Title: Lipid changes in the mouse infarct region 24 hours after myocardial ischemia/reperfusion

In this comparison, infarct tissue dissected from mouse left ventricle 24 hours after temporary coronary ligation and reperfusion is set against left ventricle from sham-operated mice, also sampled 24 hours after surgery. Lipids were measured by targeted LC-MS/MS with class-specific internal standards.

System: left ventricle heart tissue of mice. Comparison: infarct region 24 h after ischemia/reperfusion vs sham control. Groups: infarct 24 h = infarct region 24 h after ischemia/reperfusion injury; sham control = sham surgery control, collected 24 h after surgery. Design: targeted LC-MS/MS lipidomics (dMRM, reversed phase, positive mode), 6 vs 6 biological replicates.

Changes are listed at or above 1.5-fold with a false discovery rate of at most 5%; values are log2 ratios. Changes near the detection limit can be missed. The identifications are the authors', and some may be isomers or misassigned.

Of 230 compounds compared, 86 were higher and 3 lower in “infarct 24 h” than in “sham control”.

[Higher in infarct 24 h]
- CE 20:2; +5.4, 6/6 agree
- CE 24:4; +3.5, 6/6 agree
- CE 22:6; +3.3, 6/6 agree
- LPC O-18:1; +3.2, 6/6 agree
- CE 22:4; +3.2, 6/6 agree
- CE 24:5; +3.1, 6/6 agree
- HexCer 18:1;O2/16:0; +3.1, 6/6 agree
- PS 34:2; +3.1, 6/6 agree
- CE 22:5; +2.9, 6/6 agree
- PS 34:1; +2.7, 6/6 agree
- HexCer 18:1;O2/24:1; +2.7, 6/6 agree
- CE 20:3; +2.7, 6/6 agree
- CE 20:4; +2.6, 6/6 agree
- CE 20:5; +2.6, 6/6 agree
- LPC O-16:0; +2.4, 6/6 agree
- LPC O-18:0; +2.2, 6/6 agree
- HexCer 18:1;O2/22:0; +2.2, 6/6 agree
- HexCer 18:1;O2/24:0; +2.0, 6/6 agree
- Cer 18:0;O2/24:0; +2.0, 6/6 agree
- SM 34:2; +1.7, 6/6 agree
- PC 31:0 or PC O-32:0; +1.5, 6/6 agree
- SM 32:2; +1.5, 6/6 agree
- Cer 18:0;O2/24:1; +1.5, 6/6 agree
- PS 38:6; +1.5, 6/6 agree
- LPC 16:1; +1.5, 6/6 agree
- LPC 14:0; +1.5, 6/6 agree
- TG 52:2; +1.5, 6/6 agree
- SM 34:0; +1.4, 6/6 agree
- LPC 18:2; +1.4, 6/6 agree
- SM 42:3; +1.4, 6/6 agree
- Hex2Cer 18:1;O2/22:0; +1.4, 6/6 agree
- LPC 17:0; +1.4, 6/6 agree
- LPC 18:0; +1.4, 6/6 agree
- LPC 16:0; +1.3, 6/6 agree
- TG 48:1; +1.3, 6/6 agree
- LPC 20:0; +1.3, 6/6 agree
- LPC O-20:0; +1.3, 6/6 agree
- TG 52:1; +1.3, 6/6 agree
- LPC 20:5; +1.3, 6/6 agree
- PC 33:1 or PC O-34:1; +1.2, 6/6 agree
- TG 50:1; +1.2, 6/6 agree
- Hex2Cer 18:1;O2/24:0; +1.2, 6/6 agree
- TG 50:3; +1.2, 6/6 agree
- LPC 22:0; +1.2, 6/6 agree
- TG 50:2; +1.2, 6/6 agree
- TG 48:3; +1.2, 6/6 agree
- TG 51:1; +1.2, 6/6 agree
- PC 30:0; +1.2, 6/6 agree
- Hex2Cer 18:1;O2/24:1; +1.2, 6/6 agree
- TG 51:2; +1.1, 6/6 agree
- LPC 24:0; +1.1, 6/6 agree
- SM 42:2; +1.1, 6/6 agree
- PC P-30:0; +1.1, 6/6 agree
- PS 36:2; +1.1, 6/6 agree
- LPC 19:0; +1.1, 6/6 agree
- PC 32:2; +1.1, 6/6 agree
- LPC 18:1; +1.1, 6/6 agree
- PI 32:1; +1.0, 6/6 agree
- LPC O-22:0; +1.0, 5/6 agree
- HexCer 18:1;O2/20:0; +1.0, 6/6 agree
- PE O-34:1; +1.0, 6/6 agree
- DG 18:0_20:4; +1.0, 6/6 agree
- LPC 22:1; +1.0, 6/6 agree
- PC 35:3 or PC O-36:3 or PC P-36:2; +1.0, 6/6 agree
- PI 36:5; +0.9, 6/6 agree
- PC 29:0; +0.9, 6/6 agree
- PE P-36:1; +0.9, 6/6 agree
- TG 48:0; +0.9, 6/6 agree
- LPC 15:0; +0.9, 6/6 agree
- SM 42:1; +0.9, 6/6 agree
- LPC 17:1; +0.9, 6/6 agree
- PC 32:1; +0.9, 5/6 agree
- Cer 18:1;O2/24:1; +0.9, 6/6 agree
- LPC 20:1; +0.8, 6/6 agree
- PC 34:3; +0.8, 6/6 agree
- DG 16:0_20:4; +0.8, 5/6 agree
- LPC 20:3; +0.8, 6/6 agree
- PC 33:0; +0.7, 6/6 agree
- PC 35:2 or PC O-36:2; +0.7, 6/6 agree
- PC 32:3; +0.7, 6/6 agree
- PC 31:1 or PC O-32:1 or PC P-32:0; +0.7, 6/6 agree
- PC 39:8 or PC O-40:8 or PC P-40:7; +0.7, 6/6 agree
- PC 33:2 or PC O-34:2 or PC P-34:1; +0.7, 6/6 agree
- LPC 20:2; +0.7, 6/6 agree
- PS 39:6; +0.6, 6/6 agree
- LPC P-17:0; +0.6, 6/6 agree

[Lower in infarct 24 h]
- DG 18:2_20:3; -1.1, 6/6 agree
- DG 18:1_20:3; -1.0, 6/6 agree
- PE 40:7; -0.8, 6/6 agree

Cholesteryl esters, hexosylceramides, phosphatidylserines and ether-linked lysophosphatidylcholines make up most of the increases. This matches infiltration by neutrophils and macrophages and the presence of dying cells in the infarct. Reperfused infarcts can also trap blood, which may add some plasma lipids.